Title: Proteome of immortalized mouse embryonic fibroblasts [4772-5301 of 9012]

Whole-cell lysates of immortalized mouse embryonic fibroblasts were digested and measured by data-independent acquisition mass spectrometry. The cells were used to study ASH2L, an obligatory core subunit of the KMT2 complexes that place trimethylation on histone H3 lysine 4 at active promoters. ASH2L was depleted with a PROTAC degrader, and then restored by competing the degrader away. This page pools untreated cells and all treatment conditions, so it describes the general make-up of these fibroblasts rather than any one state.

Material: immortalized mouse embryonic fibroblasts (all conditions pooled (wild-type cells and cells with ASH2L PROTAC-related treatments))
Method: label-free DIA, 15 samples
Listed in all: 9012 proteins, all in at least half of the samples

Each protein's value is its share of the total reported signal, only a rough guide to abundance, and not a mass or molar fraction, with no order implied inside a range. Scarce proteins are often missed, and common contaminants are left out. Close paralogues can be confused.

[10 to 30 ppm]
Aagab
Aatf
Abl2
Acap2
Acbd6
Actr5
Adat2
Adgrl2
Agap3
Aida
Akap17a
Alg11
Angptl2
Ank3
Ankmy2
Ankrd28
Ano8
Aoc3
Ap1s2
Ap3m1
Apba3
Apc
Arhgap22
Arhgef5
Arid1b
Arl15
Arl2bp
Arl5b
Arsb
Arsg
Ascc2
Asdurf
Ate1
Atf7
Atg12
Atp11b
Atp11c
Atp9b
Atpaf1
Atpaf2
Atraid
B4galt5
B4gat1
Baiap2
Baz1a
Bcap29
Bcr
Bet1l
Bivm
Bloc1s1
Bloc1s4
Bsdc1
Camsap2
Capn15
Cc2d1b
Ccdc59
Ccn4
Ccnd2
Ccnk
Cdc27
Cdc37l1
Cdc40
Cdc42bpg
Cdh11
Cdkal1
Cdkn1b
Cds2
Cemip2
Chek1
Chka
Chst14
Chst7
Ckap2
Clybl
Cmtr1
Col4a5
Commd5
Comtd1
Cox16
Cox7a2l
Creg1
Crtc1
Csf1
Custos
Cwc27
Cyp1b1
Dcaf5
Dcaf6
Dctd
Dctpp1
Ddhd2
Ddx24
Ddx49
Dhcr7
Dhx37
Dixdc1
Dmac1
Dmap1
Dmxl1
Dnajc17
Dnajc19
Dnajc21
Dnm1
Dpagt1
Dph5
Dpy19l1
Dtd2
Dtnb
Dync2i1
Dync2li1
Ect2
Eefsec
Eif4ebp2
Elmod2
Eola1
Erbb2
Ermp1
Esf1
Evc2
Exosc4
Ext2
Eya4
Fadd
Fam210a
Fastkd1
Fbln5
Fbxo21
Fcf1
Fem1b
Fhip1b
Fitm2
Flrt2
Fmn1
Frs2
Fut8
Fyn
Fyttd1
Fzd7
G6pc3
Gbe1
Gde1
Gemin6
Gle1
Gna13
Gng10
Golm2
Gorasp1
Gosr1
Gpd1l
Gpr89
Grpel2
Gsdme
Gstm4
Gtf2e1
Gtf3c2
Gtf3c5
Gtse1
Haus2
Haus4
Haus7
Haus8
Hdac6
Hddc2
Hgsnat
Hmgn3
Hmmr
Hps5
Hs6st2
Hscb
Iap
Iba57
Icmt
Ift88
Ikbkb
Il1rl1
Inpp5a
Inpp5k
Ints10
Ints14
Ints6
Irag1
Itfg1
Kiaa1671
Kif14
Kif3b
Kifap3
Klhl22
Knop1
Knstrn
Krt19
Kti12
Letmd1
Limch1
Lix1l
Lonp2
Lpcat3
Lrig3
Lrrc14
Lrrc42
Lrrk2
Lsm1
Lurap1l
Ly75
Mafg
Max
Mbd3
Mbnl3
Mecom
Med17
Mepce
Mettl16
Mex3b
Mgrn1
Mindy4
Minpp1
Mllt1
Mnat1
Mogat2
Morc3
Mphosph8
Mpp2
Mrpl20
Mrpl42
Mrpl44
Mrpl55
Mtbp
Mtmr9
Mustn1
Myd88
Myh1
Myo1f
Mzt2
N4bp1
Naaa
Nacc1
Ncbp3
Ndufaf1
Nelfb
Nemp1
Neo1
Nfatc4
Ngly1
Nherf2
Nhsl1
Nme7
Nrf1
Ntan1
Nxt1
Odr4
Opa3
Osbpl10
Osbpl11
Osbpl2
Pacs1
Pak4
Pan3
Pank2
Pccb
Pdcd2l
Pdcl
Pde4dip
Pdk1
Pdp1
Pex10
Pex3
Pgm2l1
Phaf1
Phf2
Phf6
Pikfyve
Pja2
Pkig
Plekhm2
Pmvk
Pnisr
Pnpla8
Pnpo
Pofut1
Pogz
Polr1f
Polr1g
Polr2f
Polr2m
Polr3f
Pomt1
Ppil2
Ppil4
Ppm1l
Ppp2r3a
Prkag2
Prkd1
Prkd2
Prkdc
Prorsd1
Psenen
Psrc1
Ptar1
Ptcd2
Ptdss1
Pwp1
Pxk
Q80WR5 – UPF0688 protein C1orf174 homolog
Q8VE95 – UPF0598 protein C8orf82 homolog
Q9CQ90 – Uncharacterized protein C9orf85 homolog
Qsox1
Rab22a
Rab5if
Rabgef1
Racgap1
Ralbp1
Ranbp9
Rbck1
Rbm6
Retreg3
Rflnb
Rhbdf1
Rhod
Rictor
Rilpl1
Riok1
Rlf
Rlim
Rmp24
Rnf25
Rnf6
Rpp38
Rps6ka2
Rps6ka4
Rps6ka5
Rps6kb2
Rrm2b
Rrp15
Rrp8
Rufy1
Rufy2
Rxra
Sco1
Scrn3
Scyl3
Selenon
Sema3e
Senp1
Serpinb1a
Sfn
Sin3b
Sirpa
Slc12a7
Slc25a17
Slc2a13
Slc39a1
Slc6a9
Smarcd2
Smdt1
Smim11
Smim12
Smim26
Smn1
Smurf2
Smyd2
Sorbs3
Sp1
Spc24
Spg7
Sphk2
Spire1
Spns1
Sqle
Srbd1
Srfbp1
Srgap1
Srpk2
Ss18
Ssh1
Ssna1
St3gal3
Steap1
Steep1
Stk11ip
Strada
Styx
Styxl2
Sufu
Supv3l1
Syde1
Sync
Tab1
Taf5l
Tars2
Tbc1d2
Tbc1d23
Tbcel
Tdrd7
Tecpr1
Them4
Them6
Timm10b
Timm21
Timp1
Timp2
Timp3
Tk1
Tle3
Tm2d2
Tm2d3
Tmed8
Tmem119
Tmem120a
Tmem168
Tmem208
Tmem209
Tmem256
Tmem63b
Tmod2
Tmt1a
Tmx4
Tnrc6b
Tor1a
Tor2a
Tox4
Tp53bp2
Tpst2
Trabd
Traf3
Trappc11
Trex1
Triap1
Trim32
Trmt6
Trp53rka
Trub2
Tsen34
Tst
Ttc13
Ttc21b
Ttc3
Ttc33
Ttc39b
Tusc3
Tyw1
Tyw5
Ube4a
Ubn2
Uri1
Usp24
Utp23
Vldlr
Washc3
Wdr13
Wdr45
Wdr54
Wtap
Xxylt1
Yipf4
Ypel5
Zdhhc5
Zeb1
Zfand5
Zftraf1
Zfyve9
Znf532
Znf800
Zwilch
Zwint

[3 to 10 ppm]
Abcb6
Abhd4
Alkbh3
Ankzf1
Arfgef1
C1d
Ca13
Ccnl1
Cnot6l
Cplx2
Dcaf11
Dhx16
Dhx40
Dph1
Dvl1
Dyrk2
Ears2
Ebf3
Ehmt2
Fcho2
Gpr176
Gskip
Haus1
Ints9
Jag1
Jak3
Kyat3
Lrch2
Map3k4
Med31
Med8
Mex3c
Mgmt
Mrpl10
Mrtfb
Mtif2
Nadk
Nop9
Oard1
Orc4
Phykpl
Ptgfrn
Q3UUX7 – Uncharacterized protein C4orf46 homolog
Rab24
Rabgap1l
Riok2
Rnf139
Rsrc2
Slc39a11
Slc4a2
Sord
Tarbp2
Tatdn2
Trim2
Ttc28
Ttc5
Ube2e1
Uevld
Uhrf2
Uqcc4
Usp30
Vezt
Vps33b
Vps37a
Xpo4
Znf609
Znf668